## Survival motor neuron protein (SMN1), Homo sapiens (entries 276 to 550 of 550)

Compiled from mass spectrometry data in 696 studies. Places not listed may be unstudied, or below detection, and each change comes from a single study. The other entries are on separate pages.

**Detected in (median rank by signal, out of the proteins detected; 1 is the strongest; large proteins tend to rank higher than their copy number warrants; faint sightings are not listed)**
- medulloblastoma [#3600 of 7700 (2 studies, 3300 to 3800)]
- HPAC cells [#3200 of 6100 (1 study)]
- CD4+CCR6+ T cells [#2900 of 5000 (1 study)]
- KM12L4a cells [#3100 of 5600 (1 study)]
- induced hepatocytes [#3200 of 5900 (1 study)]
- ES-2 cells [#2900 of 4800 (1 study)]
- THP-1 macrophages [#3100 of 5500 (5 studies, 2100 to 3400)]
- HFFF-TERT fibroblasts (Homo sapiens with Human betaherpesvirus 5) [#3500 of 7000 (2 studies, 3100 to 3800)]
- HL-60 cells [#3100 of 5700 (3 studies, 2200 to 3500)]
- Panc 10.05 cells [#3100 of 5500 (1 study)]
- 22Rv1 cells [#3000 of 5100 (7 studies, 380 to 3400)]
- PLB-985 cells [#3200 of 5900 (1 study)]
- Calu-3 cells (Homo sapiens with Severe acute respiratory syndrome coronavirus 2) [#3600 of 7400 (2 studies, 3500 to 3700)]
- T2 cells [#2900 of 4700 (1 study)]
- Caco-2 cells (Homo sapiens with Severe acute respiratory syndrome coronavirus 2) [#3000 of 5100 (4 studies, 2900 to 3400)]
- AML blasts [#3200 of 5800 (2 studies, 3100 to 3300)]
- HaCaT cells (Homo sapiens with Human alphaherpesvirus 1) [#3200 of 5800 (1 study)]
- Ishikawa cells [#3100 of 5400 (2 studies, 2200 to 4000)]
- UT-7 cells [#3200 of 5900 (1 study)]
- midbrain organoids [#3400 of 6300 (1 study)]
- medulloblastoma tumor [#3900 of 8300 (1 study)]
- HEL cells [#3200 of 5500 (1 study)]
- iPSC-derived neural cells [#3900 of 8300 (1 study)]
- ovarian tumor [#3800 of 8100 (2 studies, 3800 to 3900)]
- A431 cells [#3800 of 7900 (3 studies, 780 to 4300)]
- H4 cells [#3100 of 5100 (1 study)]
- NIH:OVCAR-3 cells [#3000 of 4900 (1 study)]
- KG-1a cells [#3300 of 6000 (1 study)]
- Calu-3 cells [#3700 of 7400 (1 study)]
- tumor pericytes [#3200 of 5600 (1 study)]
- DU145 cells [#3400 of 6200 (2 studies, 3300 to 3400)]
- lung [#3000 of 4700 (1 study)]
- fibroblasts (Homo sapiens with Human betaherpesvirus 5) [#3600 of 6900 (1 study)]
- U-937 cells [#3400 of 6400 (3 studies, 2600 to 4000)]
- 1321N1 cells [#4500 of 11000 (1 study)]
- CD34+ bone marrow cells [#2800 of 4100 (1 study)]
- Burkitt lymphoma tumor [#3000 of 4900 (1 study)]
- Ewing sarcoma cells [#3700 of 7300 (1 study)]
- KMS-34 cells [#3000 of 4700 (1 study)]
- MDA-MB-468 cells [#4000 of 8200 (2 studies, 2700 to 5300)]
- PL-21 cells [#3400 of 5700 (1 study)]
- fibroblasts [#3600 of 6800 (5 studies, 1500 to 4600)]
- skin organoid epidermis [#3700 of 7100 (1 study)]
- A549-hACE2 cells (Homo sapiens with Severe acute respiratory syndrome coronavirus 2) [#3600 of 6700 (1 study)]
- EBC-1 cells [#3700 of 7100 (1 study)]
- cultured cancer cells [#4100 of 8300 (1 study)]
- MCF10A cells [#3800 of 7200 (5 studies, 2500 to 4600)]
- dermal fibroblasts [#3400 of 5900 (5 studies, 2000 to 4100)]
- patient-derived tumoroids [#3600 of 6600 (1 study)]
- D283 Med cells [#4400 of 9600 (1 study)]
- articular chondrocytes [#3800 of 7200 (1 study)]
- TIG-3 cells [#3700 of 6700 (1 study)]
- EOL-1 cells [#3400 of 5900 (1 study)]
- LGG275 astrocytoma cells [#3300 of 5300 (1 study)]
- colon organoids [#3900 of 7500 (1 study)]
- iPS cells [#3800 of 7100 (2 studies, 2300 to 5300)]
- RS4;11 cells [#3500 of 5800 (1 study)]
- mammary xenograft tumor (Homo sapiens with Mus musculus) [#4100 of 8100 (1 study)]
- placenta barrier model [#3800 of 7000 (1 study)]
- ARPE-19 cells [#3700 of 6600 (2 studies, 3200 to 4100)]
- iPSC-derived astrocytes (Homo sapiens with JC polyomavirus) [#4000 of 7600 (1 study)]
- metastatic pancreatic ductal adenocarcinoma tumor [#3800 of 7000 (1 study)]
- peripheral blood leukemia cells [#3400 of 5600 (2 studies, 3300 to 3500)]
- HK-2 cells (Homo sapiens with Severe acute respiratory syndrome coronavirus 2) [#3000 of 4300 (1 study)]
- stem cell-derived cerebral organoids [#3400 of 5600 (1 study)]
- Mono-Mac-6 cells [#3500 of 6000 (1 study)]
- A549-hACE2 cells [#3700 of 6700 (1 study)]
- cancer-associated fibroblasts [#3700 of 6700 (2 studies, 3600 to 3900)]
- AsPC-1 cells [#3300 of 5300 (2 studies, 2800 to 3900)]
- iPSC-derived cardiac cells [#3800 of 6800 (1 study)]
- bone marrow mesenchymal stromal cells [#3500 of 5800 (1 study)]
- TEX cells [#3800 of 6800 (1 study)]
- NB4 cells [#3500 of 6000 (1 study)]
- A549-ACE2 cells (Homo sapiens with Severe acute respiratory syndrome coronavirus 2) [#3300 of 5200 (1 study)]
- exocrine pancreas [#3800 of 6700 (1 study)]
- A549-ACE2 cells [#3300 of 5100 (1 study)]
- JeKo-1 cells [#3400 of 5500 (1 study)]
- cervical squamous cell carcinoma cells [#3700 of 6300 (1 study)]
- LPS141 cells [#3800 of 6600 (1 study)]
- KM12 cells [#3800 of 6700 (1 study)]
- Kasumi-1 cells [#3600 of 5900 (1 study)]
- SNU-423 cells [#3800 of 6600 (1 study)]
- peripheral blood AML blasts [#3400 of 5500 (1 study)]
- cancer cell lines [#3900 of 6900 (2 studies, 3000 to 4700)]
- ERα-CALUX cells [#3200 of 4700 (1 study)]
- HFFF2 cells (Homo sapiens with Human betaherpesvirus 5) [#3900 of 6800 (1 study)]
- A549 cells (Homo sapiens with Influenza B virus) [#3500 of 5300 (1 study)]
- SKM-1 cells [#3700 of 6000 (1 study)]
- Hs 578T cells [#3600 of 5600 (2 studies, 3200 to 4000)]
- OV231 cells [#4000 of 7200 (1 study)]
- GAMG cells [#4100 of 7400 (1 study)]
- ME-1 cells [#3600 of 5800 (1 study)]
- DKFZ-BT40 cells [#3600 of 5600 (1 study)]
- fibroblasts (Homo sapiens with Murine respirovirus) [#4200 of 7300 (1 study)]
- OCI-AML2 cells [#3800 of 6100 (1 study)]
- pancreatic islets [#4100 of 6900 (1 study)]
- choroid plexus organoids [#3900 of 6300 (1 study)]
- VCaP cells [#3900 of 6300 (2 studies, 3700 to 4100)]
- MM6 cells [#3800 of 5900 (1 study)]
- Ewing sarcoma xenograft tumors (Homo sapiens with Mus musculus) [#3700 of 5600 (1 study)]
- NCI-H1568 cells [#4200 of 7200 (1 study)]
- RCC4 cells [#4000 of 6300 (1 study)]
- LS180 cells [#5300 of 11000 (1 study)]
- Hep3B2.1-7 cells [#4100 of 6600 (1 study)]
- NCI-H1975 cells [#4500 of 7900 (1 study)]
- OECM-1 cells [#4200 of 6700 (1 study)]
- monocyte-derived macrophages [#4000 of 6300 (2 studies, 3800 to 4300)]
- testis [#3900 of 5700 (1 study)]
- N/TERT-1 keratinocytes [#4200 of 6900 (1 study)]
- microglia [#4400 of 7200 (1 study)]
- liver metastasis [#4300 of 7000 (1 study)]
- colorectal cancer organoids [#4100 of 6200 (1 study)]
- OCI-AML5 cells [#4000 of 5900 (1 study)]
- foreskin fibroblasts [#4400 of 7200 (1 study)]
- LS1034 cells [#4600 of 7900 (1 study)]
- kidney [#4200 of 6400 (1 study)]
- SK-N-BE(2) cells (Homo sapiens with Human alphaherpesvirus 3) [#3900 of 5600 (1 study)]
- synovial fibroblasts [#4100 of 6000 (1 study)]
- OVCAR-3 cells [#5000 of 8700 (2 studies, 4900 to 5000)]
- white matter [#4400 of 6900 (1 study)]
- ML-2 cells [#4100 of 5800 (1 study)]
- BLM cells [#4700 of 7700 (1 study)]
- osteoblasts [#4500 of 7100 (1 study)]
- urothelial cells (Homo sapiens with BK polyomavirus) [#4800 of 7500 (1 study)]
- mesangial cells [#4600 of 6800 (1 study)]
- urothelial cells [#4800 of 7500 (1 study)]
- COR-L24 cells [#5300 of 8500 (1 study)]
- LM2 cells [#4900 of 7400 (1 study)]
- U-87 MG cells [#5100 of 7900 (2 studies, 4900 to 5400)]
- pancreatic tumor [#5100 of 7600 (1 study)]
- breast [#5100 of 7300 (1 study)]
- renal proximal tubular epithelial cells (Homo sapiens with BK polyomavirus) [#5200 of 7500 (1 study)]
- SU.86.86 cells [#5400 of 7900 (1 study)]
- KYSE-270 cells [#5500 of 8300 (1 study)]

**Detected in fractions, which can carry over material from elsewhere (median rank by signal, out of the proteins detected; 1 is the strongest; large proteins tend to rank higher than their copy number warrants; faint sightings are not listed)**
- HEK293 cells, polysome fractions 11-20 [#70 of 2300 (1 study)]
- HEK293 cells, polysome fractions 9-10 [#93 of 2900 (1 study)]
- HEK293F cells, sucrose cushion pellet [#240 of 2000 (1 study)]
- Huh7 cells, polysomes [#180 of 990 (1 study)]
- virions (Zaire ebolavirus with Homo sapiens) [#420 of 3300 (1 study)]
- Huh7 cells, polysomes (Homo sapiens with Zika virus) [#230 of 960 (1 study)]
- Huh7 cells, polysomes (Homo sapiens with Poliovirus) [#240 of 990 (1 study)]
- rhabdomyosarcoma cells, membranes [#580 of 4500 (1 study)]
- NGP cells, plasma membrane [#1100 of 5500 (1 study)]
- HEK293 cells, exported nanoparticle-condensate complexes [#750 of 2500 (1 study)]
- iPSC-derived motor neurons, synaptosomes [#880 of 3300 (1 study)]
- HEK293 cells, chromatin [#1100 of 4500 (1 study)]
- naive pluripotent stem cells, chromatin [#1200 of 5600 (1 study)]
- BEAS-2B cells, nucleus [#1000 of 3600 (1 study)]
- foreskin fibroblasts, nucleus [#1200 of 4500 (1 study)]
- SK-N-BE(2)-C cells, plasma membrane [#1400 of 4900 (1 study)]
- HEK293T cells, microsomes [#1700 of 6400 (1 study)]
- angular gyrus, sarkosyl-insoluble fraction [#2200 of 7500 (1 study)]

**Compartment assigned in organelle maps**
- nucleus [U2OS cells, THP-1 cells]

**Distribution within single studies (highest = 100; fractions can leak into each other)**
- haematopoietic and lymphoid cancer cell lines 100, endometrium cancer cell lines 72, prostate cancer cell lines 71, autonomic ganglia cancer cell lines 69, down to thyroid cancer cells 25
- induced pluripotent stem cells 100, embryoid bodies 96, foreskin fibroblasts 50
- KG-1 cells 100, SIG-M5 cells 94, OCI-AML3 cells 92, MV4-11 cells 86, down to SD-1 cells 33
- A375 cells 100, RPMI-7951 cells 58, SH-4 cells 52, SK-MEL-1 cells 44, down to G-361 cells 20
- HCT116 cells 100, HEK293T cells 82, U2OS cells 53, RPE1 cells 37
- Huh7 cells 100, HuH-1 cells 97, HepG2 cells 87, HLE cells 82, down to PLC/PRF/5 cells 34
- SK-MEL-147 cells 100, A431 cells 85, SK-MEL-2 cells 71, NCI-H2030 cells 63, down to BLM cells 45
- SW1990 cells 100, MIA PaCa-2 cells 93, PANC-1 cells 90, HPAC cells 66, down to AsPC-1 cells 43
- Huh7 cells 100, HuH-1 cells 98, HepG2 cells 87, HLE cells 82, down to PLC/PRF/5 cells 34
- fractions of neural stem cells: cytosol 100, whole 86, nucleus 36
- fractions of HEK293T cells: microsomes 100, REEP5-positive ER membrane vesicles 46, whole 34
- fractions of MDA-MB-231 cells: small extracellular vesicles 100, blebbisomes 46, large extracellular vesicles 40, motile vesicles 36

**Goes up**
- CR-1-31-B (10 nM, 36 h) vs DMSO — human A375 melanoma cells — 1.5x (n=4)
- EBV infection (2 days) vs uninfected — primary B cells isolated from human peripheral blood and cultured — 2.7x (n=3)
- EBV infection (4 days) vs uninfected — primary B cells isolated from human peripheral blood and cultured — 2.5x (n=3)
- EBV infection (7 days) vs uninfected — primary B cells isolated from human peripheral blood and cultured — 2.3x (n=3)
- EBV infection (14 days) vs uninfected — primary B cells isolated from human peripheral blood and cultured — 1.9x (n=3)
- EBV infection (28 days) vs uninfected — primary B cells isolated from human peripheral blood and cultured — 1.6x (n=3)
- BT-549 triple-negative breast cancer cells vs non-tumorigenic MCF-10A cells — human BT-549 breast cancer cells vs human MCF-10A breast epithelial cells — 7x (n=9)
- vaccinia virus 18 h vs 18 h mock — human HFFF-TERT fibroblasts — 1.3x (n=3)
- day 1 vs day 0 of neuronal differentiation — H9 human embryonic stem cells differentiating into induced neurons by NGN2 induction — 1.5x (n=2)
- iPSC 201B7 vs parental dermal fibroblasts — human induced pluripotent stem cells 201B7 vs human dermal fibroblasts HDF1388 in culture — 3.1x (n=3)
- chronic BRAF-inhibitor resistant vs parental, both DMSO-treated — human K029A melanoma cells — 1.5x (n=3)
- imatinib-resistant ImR vs parental K562, both drug-free — human K562 chronic myeloid leukemia cells and their imatinib-resistant derivative ImR — 1.4x (n=4)
- hepatocellular carcinoma tumor vs adjacent non-tumor tissue — liver tissue from patients with hepatocellular carcinoma — 3.1x (n=124)
- stimulation (anti-CD3/CD28, IL-12, IL-18, 18 h) vs IL-2 only — IL-2 expanded human MAIT cells isolated from blood and cultured — 1.7x (n=4)
- MDA-MB-231 triple-negative breast cancer cells vs non-tumorigenic MCF-10A cells — human MDA-MB-231 breast cancer cells vs human MCF-10A breast epithelial cells — 4.3x (n=9)
- day 10 vs day 1 of differentiation, without IGF1 — primary human myotubes differentiated in culture from skeletal muscle myoblasts in serum-free medium — 2x (n=4)
- signet ring carcinoma cells vs non-cancerous epithelial cells — laser-microdissected cells from formalin-fixed prostate tissue of a patient with signet ring cell carcinoma — 2.5x (n=3)
- 12 h after enzymatic dissociation vs undissociated monolayer — human induced pluripotent stem cell-derived retinal pigment epithelium monolayers — 1.5x (n=3)
- 48 h after enzymatic dissociation vs undissociated monolayer — human induced pluripotent stem cell-derived retinal pigment epithelium monolayers — 1.4x (n=3)
- SW620 vs SW480 cells — human SW620 colorectal adenocarcinoma cells vs human SW480 colorectal adenocarcinoma cells — 1.5x (n=3)
- Semliki Forest virus infection vs mock — human THP-1 cells — quantified only in SFV infected (n=4)

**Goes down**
- 6 Gy irradiation (48 h) vs untreated, in PBRM1 knockout cells — human 1BR3-hTERT immortalized fibroblasts — 1.3x (n=2)
- 22Rv1 prostate cancer cells vs benign RWPE-1 cells, both in MEM — human 22Rv1 prostate cancer cells vs human RWPE-1 benign prostate epithelial cells — 1.9x (n=3)
- vemurafenib (24 h) vs untreated — human A375 melanoma cells — 1.5x (n=3)
- osteogenic induction for 14 days vs growth medium (day 0), mock control cells — human ASC/TERT1 adipose-derived mesenchymal stem cells carrying an empty vector — 2.5x (n=3)
- osteogenic induction for 14 days vs growth medium (day 0), control shRNA cells — human ASC/TERT1 adipose-derived mesenchymal stem cells carrying a control shRNA vector — 2.9x (n=3)
- IFN-gamma vs untreated — concentrated conditioned medium of human bone marrow-derived multipotent stromal cells cultured in serum-free medium — quantified only in untreated (n=4)
- tazemetostat vs DMSO, wild-type HIV-1 infection — human CD4+ T cells infected in vitro with wild-type HIV-1 — 1.7x (n=6)
- day 25 vs day 0 of differentiation — human cerebral organoids derived from stem cells — 1.4x (n=4)
- NUP58 hypomorphic mutant clones vs empty vector control, both early passage — human HAP1 cells — 1.5x (n=3)
- gefitinib-resistant HCC827/GR vs parental HCC827 — human HCC827 lung adenocarcinoma cells — 2.1x (n=3)
- day 12 of hepatogenic differentiation vs day 0 undifferentiated — human induced pluripotent stem cells undergoing hepatogenic differentiation — 3.3x (n=4)
- day 12 of HC3X differentiation vs day 0 undifferentiated — human induced pluripotent stem cells undergoing hepatogenic differentiation — 3.6x (n=4)
- sodium butyrate plus IL-5 (5 days) vs undifferentiated — human HL-60 clone 15 cells — 1.8x (n=4)
- poliovirus (4 h) vs mock — polysomes isolated from human Huh7 cells — 1.5x (n=3)
- induced hepatocytes vs iPSCs, both control — induced hepatocytes differentiated from human iPSCs in culture vs human induced pluripotent stem cells — 1.8x (n=5)
- Ngn2-induced neurons (18 days) vs hiPSCs — human hiPSC-derived Ngn2-induced neurons vs human hiPSCs — 2.2x (n=2)
- day 8 vs day 0 of neuronal differentiation — H9 human embryonic stem cells differentiating into induced neurons by NGN2 induction — 1.9x (n=2)
- day 10 vs day 0 of neuronal differentiation — H9 human embryonic stem cells differentiating into induced neurons by NGN2 induction — 1.7x (n=2)
- day 12 vs day 0 of neuronal differentiation — H9 human embryonic stem cells differentiating into induced neurons by NGN2 induction — 1.5x (n=2)
- Torin vs untreated, in quintuple ER-phagy receptor knockout — day-12 induced neurons derived from human H9 embryonic stem cells — 1.4x (n=3)
- day 7 of neuronal induction vs undifferentiated iPSCs — human iPSC-derived cells carrying doxycycline-inducible NGN2, cultured feeder-free — 1.9x (n=3)
- day 14 of neuronal induction vs undifferentiated iPSCs — human iPSC-derived cells carrying doxycycline-inducible NGN2, cultured feeder-free — 2.7x (n=3)
- pro-fibrotic conditions (no bFGF, higher seeding density) vs control (bFGF) — decellularized extracellular matrix deposited by iPSC-derived cardiac fibroblasts — 2.3x (n=3)
- day 17 of differentiation vs day 0 — human induced pluripotent stem cells differentiated into keratinocytes in culture — 1.6x (n=5)
- day 7 of neuronal differentiation vs undifferentiated iPSCs — human KOLF2.1J iPSCs differentiated into neurons in culture — 3.1x (n=5)
- day 10 of neuronal differentiation vs undifferentiated iPSCs — human KOLF2.1J iPSCs differentiated into neurons in culture — 3.7x (n=5)
- day 14 of neuronal differentiation vs undifferentiated iPSCs — human KOLF2.1J iPSCs differentiated into neurons in culture — 5.4x (n=5)
- day 21 of neuronal differentiation vs undifferentiated iPSCs — human KOLF2.1J iPSCs differentiated into neurons in culture — 4.6x (n=5)
- day 28 of neuronal differentiation vs undifferentiated iPSCs — human KOLF2.1J iPSCs differentiated into neurons in culture — 4.5x (n=5)
- day 5 vs day 0 of doxycycline-induced NGN3 differentiation — human NGN3-inducible iPSC-derived neurons (NGN3m line) differentiated in culture — 1.5x (n=3)
- day 5 vs day 3 of doxycycline-induced NGN3 differentiation — human NGN3-inducible iPSC-derived neurons (NGN3m line) differentiated in culture — 2x (n=3)
- day 7 of differentiation vs day 0 iPSCs — human Ff-I01 iPSCs differentiated into hepatocyte-like cells in 2D culture — 1.3x (n=3)
- day 9 of differentiation vs day 0 iPSCs — human Ff-I01 iPSCs differentiated into hepatocyte-like cells in 2D culture — 1.7x (n=3)
- day 11 of differentiation vs day 0 iPSCs — human Ff-I01 iPSCs differentiated into hepatocyte-like cells in 2D culture — 2x (n=3)
- day 13 of differentiation vs day 0 iPSCs — human Ff-I01 iPSCs differentiated into hepatocyte-like cells in 2D culture — 2.5x (n=3); this study has 2 more such comparisons
- pitavastatin (24 h) vs DMSO, in BRAF-inhibitor resistant cells — human K029A melanoma cells — 1.3x (n=3)
- day 15 of differentiation vs day 0, wild type — human LUHMES cells differentiated towards neurons in culture — 2.3x (n=3)
- palbociclib (7 days) vs DMSO, in serum-containing medium — human MDA-MB-231 breast cancer cells — 1.8x (n=2)
- palbociclib (7 days) vs DMSO, serum-free medium for the last 24 h — human MDA-MB-231 breast cancer cells — 1.4x (n=3)
- E14 (1 µM, 18 h) vs DMSO — human MM.1S multiple myeloma cells — 1.6x (n=4)
- EZH2 inhibitor vs DMSO — human OCI-Ly18 diffuse large B cell lymphoma cells — 1.6x (n=4)
- DOT1L inhibitor plus EZH2 inhibitor vs DMSO — human OCI-Ly18 diffuse large B cell lymphoma cells — 1.7x (n=4)
- PC3 prostate cancer cells vs benign RWPE-1 cells, both in MEM — human PC3 prostate cancer cells vs human RWPE-1 benign prostate epithelial cells — 2.2x (n=3)
- day 8 vs day 0 of neuronal induction, 2D culture — human ReNcell neural stem cells differentiated into neurons — 1.7x (n=2)
- day 18 vs day 0 of neuronal induction, 2D culture — human ReNcell neural stem cells differentiated into neurons — 1.8x (n=2)
- day 3 vs day 0 of neuronal induction, 3D culture — human ReNcell neural stem cells differentiated into neurons — 1.6x (n=2)
- day 8 vs day 0 of neuronal induction, 3D culture — human ReNcell neural stem cells differentiated into neurons — 1.3x (n=2)
- palbociclib 6 days vs 2 days — human RPE1 cells arrested in G1 with palbociclib — 1.7x (n=3)
- retinoic acid (7 days) vs vehicle — human SH-SY5Y neuroblastoma cells — 3.2x (n=3)
- differentiated vs undifferentiated, wild type — human SH-SY5Y neuroblastoma cells — 1.7x (n=3)
- FT671 vs DMSO, undifferentiated — human SH-SY5Y neuroblastoma cells — 1.7x (n=3)
- retinoic acid in 10% FBS for 6 days vs undifferentiated — human SH-SY5Y neuroblastoma cells — 2x (n=3)
- retinoic acid then retinoic acid plus TPA in 10% FBS for 6 days vs undifferentiated — human SH-SY5Y neuroblastoma cells — 1.8x (n=3)
- retinoic acid in 3% FBS for 6 days vs undifferentiated — human SH-SY5Y neuroblastoma cells — 1.9x (n=3)
- FB23-2 (8 µM, 24 h) vs DMSO — patient-derived SU-DIPGXIII diffuse midline glioma cells — 1.6x (n=3)
- hypoxia vs normoxia, both at pH 7.4 — human SW1222 colorectal cancer cells — 1.8x (n=3)
- 2% DMSO vs N2B27 medium without DMSO — human naive pluripotent stem cells differentiated in 2D culture toward trophectoderm — 1.7x

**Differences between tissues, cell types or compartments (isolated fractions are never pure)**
- embryonal carcinoma cells vs foreskin fibroblasts — Homo sapiens — 4x higher (n=3)
- membrane/organelle fraction vs cytosol, resting cells — Homo sapiens CD4+ T cells — 1.8x higher (n=3)
- nucleus vs cytoplasm in mock-infected cells — Homo sapiens cultured cells — 2x higher (n=4)
- embryonic stem cells vs foreskin fibroblasts — Homo sapiens — 4.2x higher (n=3)
- fibroblasts vs iPSCs — Homo sapiens — 2x lower (n=3)
- foreskin fibroblasts vs HS980 embryonic stem cells — Homo sapiens — 1.4x lower (n=3)
- nuclear vs cytoplasmic fraction, mock-infected — Homo sapiens foreskin fibroblasts — 3.1x higher (n=3)
- HCT116 vs HCT15 cells, both with BSA vehicle — Homo sapiens — 1.6x higher (n=6)
- nuclear fraction vs cytoplasmic fraction — Homo sapiens HEK293F cells — 1.8x lower (n=4)
- microsomes vs cell lysate — human HEK293T cells expressing cleavable epitope-tagged REEP5 — 2.7x higher (n=3)
- HepG2 cells vs PH5CH hepatocytes — Homo sapiens — 1.7x higher (n=3)
- KURAMOCHI vs OVSAHO cells — Homo sapiens — 2.2x lower (n=6)
- MoVes vs small EVs — extracellular vesicles from human MDA-MB-231 breast cancer cells — 2.7x lower (n=3)
- nucleus vs whole cell input — human neural stem cells — 2.2x lower (n=4)
- nucleus vs cytosol — human neural stem cells — 2.6x lower (n=4)

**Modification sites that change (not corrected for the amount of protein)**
- K45 acetylation (Q16637): HDAC3 knockout with catalytically inactive HDAC3 vs wild type — human HAP1 cells — 1.4x higher (n=3)
- S180 phosphorylation (Q16637): vvDD-IL2 vaccinia virus infection vs mock — human PANC-1 pancreatic carcinoma cells — 1.5x lower (n=4)
- S187 phosphorylation (Q16637): 30 min anti-IgM stimulation vs unstimulated, both with DMSO solvent — human BL-2 Burkitt lymphoma cells — 1.4x higher (n=2)
- S187 phosphorylation (Q16637): 10% serum (10 min) vs untreated — human DLD-1 cells — 34x higher (n=4)
- S28 phosphorylation (Q16637): osimertinib-resistant AZR4 vs sensitive parental, both treated with 50 nM osimertinib for 1 h — human H1975 lung adenocarcinoma cells — 2x higher (n=3)
- S28 phosphorylation (Q16637): USP7 inhibitor (2 h) vs untreated — human retinal pigment epithelial cells — 1.3x lower (n=3)
- S28 phosphorylation (Q16637): USP7 inhibitor (4 h) vs untreated — human retinal pigment epithelial cells — 1.3x lower (n=2)
- S28 phosphorylation (Q16637): okadaic acid vs untreated — human retinal pigment epithelial cells — 1.7x lower (n=3)
- S28 phosphorylation (Q16637): 2 µM rosiglitazone vs solvent control — differentiated human SGBS adipocytes at day 12 — 2.4x higher (n=4)
- S28 phosphorylation (Q16637): differentiated adipocytes (solvent) vs preadipocytes — differentiated human SGBS adipocytes at day 12 vs human SGBS preadipocytes — 4.2x lower (n=4)
- S31 phosphorylation (Q16637): 2 µM rosiglitazone vs solvent control — differentiated human SGBS adipocytes at day 12 — 1.9x higher (n=4)
- S31 phosphorylation (Q16637): differentiated adipocytes (solvent) vs preadipocytes — differentiated human SGBS adipocytes at day 12 vs human SGBS preadipocytes — 3.8x lower (n=4)
- S31 phosphorylation (A0A1W2PRV5): 8 days vs 0 min of differentiation — human pluripotent stem cells differentiating into cerebral organoids — 1.5x lower (n=4)
- T25 phosphorylation (Q16637): vvDD-IL2 vaccinia virus infection vs mock — human PANC-1 pancreatic carcinoma cells — 1.8x lower (n=4)
- T37 phosphorylation (Q16637): vvDD-IL2 vaccinia virus infection vs mock — human PANC-1 pancreatic carcinoma cells — 1.5x lower (n=4)
- T85 phosphorylation (Q16637): 30 min anti-IgM stimulation vs unstimulated, both with DMSO solvent — human BL-2 Burkitt lymphoma cells — 1.4x lower (n=2)
- T85 phosphorylation (Q16637): 10% serum (10 min) vs untreated — human ML-1 cells — 7.2x higher (n=4)